**DNA-binding bromodomain-containing protein (At1g20670), Arabidopsis thaliana**

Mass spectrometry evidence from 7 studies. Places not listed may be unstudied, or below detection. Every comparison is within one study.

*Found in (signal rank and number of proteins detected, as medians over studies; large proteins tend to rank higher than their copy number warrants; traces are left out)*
whole plant — #5100 of 10000 (1 study)

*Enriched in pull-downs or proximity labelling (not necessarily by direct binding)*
GBPL3-TurboID-3HA pull-down vs wild-type control pull-down — streptavidin pull-downs from biotin-treated 7-day-old Arabidopsis thaliana seedlings — quantified only in GBPL3 bait (n=2)
SWP73B-YFP pull-down vs YFP-only control — anti-GFP pull-downs from three-week-old Arabidopsis thaliana plants — 13x (n=6)
SWP73A-YFP pull-down vs YFP-only control — anti-GFP pull-downs from three-week-old Arabidopsis thaliana plants — 15x (n=6)
ACINUSΔRSB-TurboID vs TurboID-YFP control — streptavidin pull-downs from 10-day-old Arabidopsis thaliana seedlings — 4.1x (n=3)
histone H2B-TurboID pull-down vs nuclear TurboID-YFP control — biotin-labelled streptavidin pull-downs from transgenic Arabidopsis thaliana seedlings expressing nuclear TurboID-YFP — 3.5x (n=3)
ACINUS ΔRSB-TurboID pull-down vs YFP-TurboID control — streptavidin pull-downs from biotin-treated Arabidopsis thaliana seedlings expressing TurboID fusions — 2.8x (n=3)
CHR4 pull-down vs YFP alone — GFP-trap pull-downs from nuclei of Arabidopsis thaliana shoot tissue — 5.7x (n=3)